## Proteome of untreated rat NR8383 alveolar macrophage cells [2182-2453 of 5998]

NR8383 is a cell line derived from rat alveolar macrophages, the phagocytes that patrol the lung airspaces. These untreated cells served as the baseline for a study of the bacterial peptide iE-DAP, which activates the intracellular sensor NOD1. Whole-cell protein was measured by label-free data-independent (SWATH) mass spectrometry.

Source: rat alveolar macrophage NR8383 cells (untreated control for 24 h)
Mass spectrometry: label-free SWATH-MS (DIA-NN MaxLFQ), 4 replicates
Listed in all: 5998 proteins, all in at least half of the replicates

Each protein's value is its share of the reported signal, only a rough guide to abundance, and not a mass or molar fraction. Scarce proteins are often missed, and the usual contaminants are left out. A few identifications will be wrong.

rank	symbol	accession	protein	share (ppm)
2182	Tnpo2	D3ZER6	Transportin 2	66
2183	Ccdc25	D4AAU6	Coiled-coil domain-containing protein 25	66
2184	Rel	A0A8I6ABJ7	REL proto-oncogene, NF-kB subunit	66
2185	Arhgap30	D3ZCI3	Rho GTPase activating protein 30	65
2186	Atp11b	A0A8I6A6I4	Phospholipid-transporting ATPase	65
2187	Pfkfb1	P07953	6-phosphofructo-2-kinase/fructose-2,6-bisphosphatase 1	65
2188	Siae	P82450	Sialate O-acetylesterase	65
2189	Emc2	B0BNG0	ER membrane protein complex subunit 2	65
2190	Chmp2b	F1M8B7	Charged multivesicular body protein 2B	65
2191	Agl	D4AEH9	Glycogen debranching enzyme	65
2192	Ptma	P06302	Prothymosin alpha	65
2193	Tmed2	Q63524	Transmembrane emp24 domain-containing protein 2	65
2194	Pnkp	A0A0G2JUH4	Polynucleotide kinase 3'-phosphatase	65
2195	Irf3	F7EXX5	Interferon regulatory factor 3	65
2196	Appl1	D3ZWA8	Adaptor protein, phosphotyrosine interacting with PH domain and leucine zipper 1	65
2197	Tmem167a	D3ZKR8	Protein kish	65
2198	Dnaja4	Q4QR73	DnaJ (Hsp40) homolog, subfamily A, member 4	65
2199	Nob1	Q6VEU1	RNA-binding protein NOB1	65
2200	Ilvbl	D4ACG2	2-hydroxyacyl-CoA lyase 2	65
2201	Pml	A0A8I6AC37	PML nuclear body scaffold	65
2202	Rrp12	M0R3M8	Ribosomal RNA processing 12 homolog	65
2203	Lgals1	P11762	Galectin-1	64
2204	Smap1	A0A8I6AHW7	Small ArfGAP 1	64
2205	Smarcd2	O54772	SWI/SNF-related matrix-associated actin-dependent regulator of chromatin subfamily D member 2	64
2206	Ccdc90b	Q4V897	Coiled-coil domain-containing protein 90B, mitochondrial	64
2207	Met	P97523	Hepatocyte growth factor receptor	64
2208	Nup214	D4ACK1	Nucleoporin 214	64
2209	Vps18	B5DFJ4	Vacuolar protein sorting-associated protein 18 homolog	64
2210	Cul2	A0A8I6G8I6	Cullin 2	64
2211	Ints1	F1M8D7	Integrator complex subunit 1-like	64
2212	Wrnip1	Q8CG07	ATPase WRNIP1	64
2213	Vkorc1l1	Q6TEK3	Vitamin K epoxide reductase complex subunit 1-like protein 1	64
2214	Dffa	A0A8I6ANF5	DNA fragmentation factor subunit alpha	64
2215	Ap1s1	B5DFI3	AP complex subunit sigma	64
2216	Sarnp	Q498U4	SAP domain-containing ribonucleoprotein	64
2217	Ifngr1	F7FHZ1	Interferon gamma receptor 1	64
2218	Scyl1	Q5M9F8	N-terminal kinase-like protein	64
2219	Mocs1	A0A8I6GKB1	Molybdenum cofactor synthesis 1	64
2220	Clpp	M0RAD5	ATP-dependent Clp protease proteolytic subunit	64
2221	Vma21	D3ZM03	Uncharacterized protein	64
2222	Mrps22	Q0D2L2	Mitochondrial ribosomal protein S22	64
2223	Uap1l1	B5DEH4	UDP-N-acetylglucosamine pyrophosphorylase 1 like 1	64
2224	Hspa14	Q6AYB4	Heat shock 70 kDa protein 14	64
2225	Vta1	A0A8I6A5Y0	Vesicle trafficking 1	64
2226	Tbc1d1	A0A8I5ZMX5	TBC1 domain family member 1	64
2227	Fmnl2	A0A8I6AKV5	Formin-like 2	64
2228	Snx4	A0A8I6AAD8	Sorting nexin 4	64
2229	Lst1	Q6MG46	Leukocyte specific transcript 1	64
2230	Kdsr	A0A8I6AMK1	3-dehydrosphinganine reductase	63
2231	Msr1	D3ZDS2	Macrophage scavenger receptor 1	63
2232	Pfdn5	F7FF81	Prefoldin subunit 5	63
2233	Ctps2	Q5U2N0	CTP synthase 2	63
2234	Eloa	Q63187	Elongin-A	63
2235	Cebpb	P21272	CCAAT/enhancer-binding protein beta	63
2236	Anapc2	F7EWF8	Anaphase-promoting complex subunit 2	63
2237	Psen1	P97887	Presenilin-1	63
2238	Tram1	Q5XI41	Translocating chain-associated membrane protein 1	63
2239	Erlin1	B1WBY7	Erlin	63
2240	Magea13	Q5XIK4	MAGE family member A13	63
2241	Itgb3	Q8R2H2	Integrin beta-3	63
2242	Itsn1	Q9WVE9	Intersectin-1	63
2243	Cmbl	Q7TP52	Carboxymethylenebutenolidase homolog	63
2244	Atad3a	Q3KRE0	ATPase family AAA domain-containing protein 3A	63
2245	Taf15	B2RYG5	TATA-box binding protein associated factor 15	63
2246	Chp1	P61023	Calcineurin B homologous protein 1	63
2247	Slc27a1	P97849	Long-chain fatty acid transport protein 1	63
2248	Dnajb1	D3ZUU5	DnaJ heat shock protein family (Hsp40) member B1	63
2249	Mrpl9	Q641X9	Large ribosomal subunit protein bL9m	63
2250	Decr1	Q64591	2,4-dienoyl-CoA reductase [(3E)-enoyl-CoA-producing], mitochondrial	63
2251	Hgsnat	A0A8I6AE78	Heparan-alpha-glucosaminide N-acetyltransferase	63
2252	Slc25a10	O89035	Mitochondrial dicarboxylate carrier	63
2253	Syne3	A0A0G2K4T9	Spectrin repeat containing, nuclear envelope family member 3	63
2254	Rnf40	Q8CJB9	E3 ubiquitin-protein ligase BRE1B	62
2255	Dcp1a	D4AE80	5'-(N(7)-methylguanosine 5'-triphospho)-[mRNA] hydrolase	62
2256	Ndufb10	D4A0T0	NADH dehydrogenase [ubiquinone] 1 beta subcomplex subunit 10	62
2257	H1-1	D4A3K5	Histone H1.1	62
2258	Dnajc7	A0A0G2K435	DnaJ heat shock protein family (Hsp40) member C7	62
2259	Tmbim6	P55062	Bax inhibitor 1	62
2260	Golga2	Q62839	Golgin subfamily A member 2	62
2261	Plcb2	O89040	1-phosphatidylinositol 4,5-bisphosphate phosphodiesterase beta-2	62
2262	Chmp1a	A0A8I6GLB8	Charged multivesicular body protein 1A	62
2263	Ehbp1l1	A0A8I5ZY32	EH domain binding protein 1-like 1	62
2264	Cpsf7	Q5XI29	Cleavage and polyadenylation specificity factor subunit 7	62
2265	Edc4	Q3ZAV8	Enhancer of mRNA-decapping protein 4	62
2266	Spats2	F1LX68	Spermatogenesis associated, serine-rich 2	62
2267	Wbp11	Q5PQQ2	WW domain-binding protein 11	62
2268	Vps45	O08700	Vacuolar protein sorting-associated protein 45	62
2269	Arl1	P61212	ADP-ribosylation factor-like protein 1	62
2270	Armc8	F1M943	Armadillo repeat-containing protein 8	62
2271	Exoc8	O54924	Exocyst complex component 8	62
2272	Rbx1	A0A0G2JUC8	cullin-RING-type E3 NEDD8 transferase	62
2273	Coq8a	Q5BJQ0	Atypical kinase COQ8A, mitochondrial	62
2274	Ano10	A0A8I5ZUI2	Anoctamin	62
2275	Ly49si1	A0A0G2JUK7	Immunoreceptor Ly49si1	62
2276	Mydgf	A0A8I5ZTQ0	Myeloid-derived growth factor	62
2277	Bid	Q9JLT6	BH3-interacting domain death agonist	62
2278	Thumpd1	Q5M943	THUMP domain containing 1	62
2279	Tbk1	D4A7D3	TANK-binding kinase 1	62
2280	Pih1d1	Q4V7F5	PIH1 domain-containing protein 1	61
2281	Gmds	Q3MHS7	GDP-mannose 4,6-dehydratase	61
2282	Cherp	D3ZAX5	Calcium homeostasis endoplasmic reticulum protein	61
2283	Araf	P14056	Serine/threonine-protein kinase A-Raf	61
2284	Adam17	Q9Z1K9	Disintegrin and metalloproteinase domain-containing protein 17	61
2285	Mboat7	G3V7N6	Membrane bound O-acyltransferase domain containing 7-like 1	61
2286	Nfs1	Q99P39	Cysteine desulfurase	61
2287	Ube2g2	B2RYD0	Ubiquitin-conjugating enzyme E2G 2	61
2288	Iqsec1	A0A0G2JUG7	IQ motif and SEC7 domain-containing protein 1	61
2289	P4ha1	P54001	Prolyl 4-hydroxylase subunit alpha-1	61
2290	Ttll12	D4A1Q9	Tubulin tyrosine ligase like 12	61
2291	Xrn1	D4ABN8	5'-3' exoribonuclease 1	61
2292	Atp7a	P70705	Copper-transporting ATPase 1	61
2293	Mthfd1l	B2GUZ3	formate--tetrahydrofolate ligase	61
2294	Cep170	D3ZET9	Centrosomal protein 170	61
2295	Ndufs5	B5DEL8	NADH dehydrogenase [ubiquinone] iron-sulfur protein 5	61
2296	Sart3	D3ZAS8	Spliceosome associated factor 3, U4/U6 recycling protein	61
2297	Trip12	F1LP64	E3 ubiquitin-protein ligase TRIP12	61
2298	Acox1	P07872	Peroxisomal acyl-coenzyme A oxidase 1	61
2299	Tes	Q2LAP6	Testin	60
2300	Qng1	F7FM32	Queuosine 5'-phosphate N-glycosylase/hydrolase	60
2301	Nufip2	A0A8I5ZQZ1	Nuclear FMR1 interacting protein 2	60
2302	Aak1	P0C1X8	AP2-associated protein kinase 1	60
2303	Ube4a	Q6P7A2	Ubiquitin conjugation factor E4 A	60
2304	Timm44	O35094	Mitochondrial import inner membrane translocase subunit TIM44	60
2305	Pdk1	Q63065	[Pyruvate dehydrogenase (acetyl-transferring)] kinase isozyme 1, mitochondrial	60
2306	Rpa2	Q63528	Replication protein A 32 kDa subunit	60
2307	Nlrx1	Q5FVQ8	NLR family member X1	60
2308	Cfap221	A0A0G2K0U0	Cilia and flagella associated protein 221	60
2309	Samd9	A0A0G2JVW6	Sterile alpha motif domain containing 9	60
2310	Stx4	Q08850	Syntaxin-4	60
2311	Pycr2	Q6AY23	Pyrroline-5-carboxylate reductase 2	60
2312	Spart	E9PT90	Spartin	60
2313	Trappc8	F1M9W9	Trafficking protein particle complex subunit 8	60
2314	Ptpn7	P49445	Tyrosine-protein phosphatase non-receptor type 7	60
2315	Xrcc1	Q9ESZ0	DNA repair protein XRCC1	60
2316	Pgghg	D3ZY02	Protein-glucosylgalactosylhydroxylysine glucosidase	60
2317	Cog5	A0A0G2K9P5	Conserved oligomeric Golgi complex subunit 5	60
2318	Cd63	P28648	CD63 antigen	60
2319	Xpot	A0A8I6AHQ9	Exportin-T	59
2320	Numbl	A1L1I3	Numb-like protein	59
2321	LOC497796	Q566Q4	LOC497796 protein	59
2322	LOC100360940	D4A7Z5	Direct IAP-binding protein with low pI	59
2323	Pip4p1	Q5PPM8	Type 1 phosphatidylinositol 4,5-bisphosphate 4-phosphatase	59
2324	Sdad1	Q5XIQ5	Protein SDA1 homolog	59
2325	Ndufa12	F1LXA0	NADH dehydrogenase [ubiquinone] 1 alpha subcomplex subunit 12	59
2326	Shtn1	A0MZ67	Shootin-1	59
2327	Polr2b	G3V8Y5	DNA-directed RNA polymerase subunit beta	59
2328	Celf1	Q4QQT3	CUGBP Elav-like family member 1	59
2329	Mrps30	A0A8I6AUY4	Mitochondrial ribosomal protein S30	59
2330	Hsd17b8	Q6MGB5	(3R)-3-hydroxyacyl-CoA dehydrogenase	59
2331	Gng5	P63219	Guanine nucleotide-binding protein G(I)/G(S)/G(O) subunit gamma-5	59
2332	Bcas2	B5DFM8	Pre-mRNA-splicing factor SPF27	59
2333	Acss2	A0A8I6GJ11	propionate--CoA ligase	59
2334	Ubfd1	G3V8E4	Ubiquitin family domain containing 1	59
2335	Ndufb4	A0A8I5ZPY8	NADH dehydrogenase [ubiquinone] 1 beta subcomplex subunit 4	59
2336	Laptm5	Q6P9Z7	Lysosomal protein transmembrane 5	59
2337	Smpd4	A0A8I6B4V4	Sphingomyelin phosphodiesterase 4	59
2338	Strip1	G3V8E2	Striatin interacting protein 1	59
2339	Mmut	D3ZKG1	Methylmalonyl-CoA mutase, mitochondrial	59
2340	Mrps5	D3ZYT2	Mitochondrial ribosomal protein S5	59
2341	Dock5	A0A8I5ZK89	Dedicator of cytokinesis 5	58
2342	Unc45a	Q32PZ3	Protein unc-45 homolog A	58
2343	Nt5c3b	Q6AYP7	7-methylguanosine phosphate-specific 5'-nucleotidase	58
2344	Lig3	A0A0G2JV76	DNA ligase	58
2345	Stk17b	Q91XS8	Serine/threonine-protein kinase 17B	58
2346	Bles03	Q566Q8	UPF0696 protein C11orf68 homolog	58
2347	Smpd2	Q9ET64	Sphingomyelin phosphodiesterase 2	58
2348	Wdfy3	A0A8I6A7K7	WD repeat and FYVE domain containing 3	58
2349	Itga5	A0A8I5YCC9	Integrin subunit alpha 5	58
2350	Pstpip2	A0A8I5ZZT4	Proline-serine-threonine phosphatase-interacting protein 2	58
2351	Vps26c	E9PU42	VPS26 endosomal protein sorting factor C	58
2352	Irf2bp2	A0A8I5ZR43	Interferon regulatory factor 2 binding protein 2	58
2353	Nxf1	O88984	Nuclear RNA export factor 1	58
2354	Dctn6	D4ADD8	Dynactin subunit 6	58
2355	Dcun1d1	A0A8I6AI94	DCN1-like protein	58
2356	Dhcr7	Q9Z2Z8	7-dehydrocholesterol reductase	58
2357	Gatd1	M0R4Z8	Glutamine amidotransferase like class 1 domain containing 1	58
2358	Psmf1	Q5XIU5	Proteasome inhibitor PI31 subunit	58
2359	Pak1	P35465	Serine/threonine-protein kinase PAK 1	58
2360	Slc30a7	Q5BJM8	Zinc transporter 7	58
2361	Mms19	M0R6T4	MMS19 nucleotide excision repair protein	58
2362	Plrg1	Q9WUC8	Pleiotropic regulator 1	58
2363	Lactb2	Q561R9	Endoribonuclease LACTB2	58
2364	Dynlt1	Q9Z336	Dynein light chain Tctex-type 1	58
2365	Tamm41	D3ZKT0	Phosphatidate cytidylyltransferase, mitochondrial	58
2366	Rab4b	P51146	Ras-related protein Rab-4B	58
2367	Ints4	D3ZZQ6	Integrator complex subunit 4	58
2368	Akap8	Q63014	A-kinase anchor protein 8	58
2369	Pdk3	A6IPZ9	Protein-serine/threonine kinase	58
2370	Mpi	Q68FX1	Mannose-6-phosphate isomerase	57
2371	Mospd1	Q5RJS6	Motile sperm domain-containing protein 1	57
2372	Sart1	Q5XIW8	U4/U6.U5 tri-snRNP-associated protein 1	57
2373	Bst1	Q63072	ADP-ribosyl cyclase/cyclic ADP-ribose hydrolase 2	57
2374	Commd3	Q6P9U3	COMM domain-containing protein 3	57
2375	Cluh	A0A0U1RRV5	Clustered mitochondria protein homolog	57
2376	Gcdh	A0A8I5ZN89	Glutaryl-CoA dehydrogenase	57
2377	Pmpca	P20069	Mitochondrial-processing peptidase subunit alpha	57
2378	Ppp4r3a	A0A8I6AS21	Protein phosphatase 4, regulatory subunit 3A	57
2379	Gbf1	F1M8X9	Golgi brefeldin A resistant guanine nucleotide exchange factor 1	57
2380	Gstm4	Q5BK56	Glutathione S-transferase Mu 4	57
2381	Ppme1	Q4FZT2	Protein phosphatase methylesterase 1	57
2382	Vrk1	A0A8I5XW39	VRK serine/threonine kinase 1	57
2383	Ftsj3	Q5RJT2	pre-rRNA 2'-O-ribose RNA methyltransferase FTSJ3	57
2384	Ktn1	A0A8I6A4W2	Kinectin 1	57
2385	Tmx2	Q5XIK2	Thioredoxin-related transmembrane protein 2	57
2386	RT1-DMb	Q6MGA7	Hla-dmb protein	57
2387	Arhgap27	Q6TLK4	Rho GTPase-activating protein 27	57
2388	Mesd	Q5U2R7	LRP chaperone MESD	57
2389	Vps39	A0A0G2KA50	VPS39 subunit of HOPS complex	57
2390	Cpox	Q3B7D0	Oxygen-dependent coproporphyrinogen-III oxidase, mitochondrial	57
2391	Emc3	Q5U2V8	ER membrane protein complex subunit 3	57
2392	Fblim1	F7FP13	Filamin binding LIM protein 1	56
2393	Mboat1	F1LV18	Membrane bound O-acyltransferase domain containing 1	56
2394	Eif2b2	Q62818	Translation initiation factor eIF2B subunit beta	56
2395	Ndufa6	D4A3V2	NADH dehydrogenase [ubiquinone] 1 alpha subcomplex subunit 6	56
2396	Magt1	O35777	Dolichyl-diphosphooligosaccharide--protein glycosyltransferase subunit MAGT1	56
2397	Slc37a2	A0A096MJU4	Solute carrier family 37 member 2	56
2398	Nup88	O08658	Nuclear pore complex protein Nup88	56
2399	Ca5b	Q66HG6	Carbonic anhydrase 5B, mitochondrial	56
2400	Il1b	Q63264	Interleukin-1 beta	56
2401	Vps50	F1LSG8	Syndetin	56
2402	Ppp4r1	Q8VI02	Serine/threonine-protein phosphatase 4 regulatory subunit 1	56
2403	As3mt	Q8VHT6	Arsenite methyltransferase	56
2404	Nup210	P11654	Nuclear pore membrane glycoprotein 210	56
2405	Usp10	Q3KR59	Ubiquitin carboxyl-terminal hydrolase 10	56
2406	Drg1	A0A8J8YRV3	Developmentally regulated GTP binding protein 1	56
2407	Idnk	Q32PY9	Probable gluconokinase	56
2408	Gtf2f2	Q01750	General transcription factor IIF subunit 2	56
2409	Mcm6	Q62724	DNA replication licensing factor MCM6	56
2410	Pds5b	Q6TRW4	Sister chromatid cohesion protein PDS5 homolog B	56
2411	Map2k4	Q4KSH6	Dual specificity mitogen-activated protein kinase kinase 4	56
2412	Nup35	Q68FY1	Nucleoporin NUP35	56
2413	Ptpn23	O88902	Tyrosine-protein phosphatase non-receptor type 23	56
2414	Fkbp11	G3V7V5	peptidylprolyl isomerase	56
2415	Mtrex	A0A8I5ZN47	Mtr4 exosome RNA helicase	56
2416	Acsl3	Q63151	Fatty acid CoA ligase Acsl3	56
2417	Hddc3	D4A500	HD domain containing 3	55
2418	Irf5	A0A8I5YBA0	Interferon regulatory factor 5	55
2419	Ngdn	A0A8I6ALQ0	Neuroguidin	55
2420	Nup85	Q4QQS8	Nuclear pore complex protein Nup85	55
2421	Bcl2l1	P53563	Bcl-2-like protein 1	55
2422	Wdr44	Q9R037	WD repeat-containing protein 44	55
2423	Zpr1	A0A8I6AUQ7	ZPR1 zinc finger	55
2424	Pam16	D3ZZV1	Presequence translocase associated motor 16	55
2425	Carm1	Q4AE70	Histone-arginine methyltransferase CARM1	55
2426	Cog2	D3ZT01	Conserved oligomeric Golgi complex subunit 2	55
2427	Nae1	Q9Z1A5	NEDD8-activating enzyme E1 regulatory subunit	55
2428	Mpeg1	Q9WV57	Macrophage-expressed gene 1 protein	55
2429	Tbl3	Q5U2W5	Transducin beta-like protein 3	55
2430	Srsf5	Q09167	Serine/arginine-rich splicing factor 5	55
2431	Txnrd2	Q9Z0J5	Thioredoxin reductase 2, mitochondrial	55
2432	Pld1	P70496	Phospholipase D1	55
2433	Gsk3b	P18266	Glycogen synthase kinase-3 beta	55
2434	Snap29	Q9Z2P6	Synaptosomal-associated protein 29	55
2435	Cog6	Q68FP9	Conserved oligomeric Golgi complex subunit 6	55
2436	Ccdc88b	D3ZTC4	Coiled-coil domain containing 88B	55
2437	Trappc12	D3ZE49	Trafficking protein particle complex subunit 12	55
2438	Ppig	O55035	Peptidyl-prolyl cis-trans isomerase G	55
2439	Prkra	Q4V8C7	Interferon-inducible double-stranded RNA-dependent protein kinase activator A	54
2440	Gripap1	Q9JHZ4	GRIP1-associated protein 1	54
2441	Themis2	D3ZDR7	Thymocyte selection associated family member 2	54
2442	Vps13c	A0A8I5ZMR7	Vacuolar protein sorting 13 homolog C	54
2443	Mrpl19	D4A4A9	Large ribosomal subunit protein bL19m	54
2444	Abcf3	Q66H39	ATP-binding cassette sub-family F member 3	54
2445	Cstf3	F1M4W7	Cleavage stimulation factor subunit 3	54
2446	Cops5	F7EUU4	COP9 signalosome subunit 5	54
2447	Mrpl1	A0A0G2JUV4	Mitochondrial ribosomal protein L1	54
2448	Ndrg3	Q6AYR2	Protein NDRG3	54
2449	Parvb	A0A0G2KB09	Parvin, beta	54
2450	Nup133	D3Z8B2	Nucleoporin 133	54
2451	Cd84	F1M0B5	CD84 molecule	54
2452	Ptcd3	A0A8I6ANU2	Small ribosomal subunit protein mS39	54
2453	Ugdh	O70199	UDP-glucose 6-dehydrogenase	54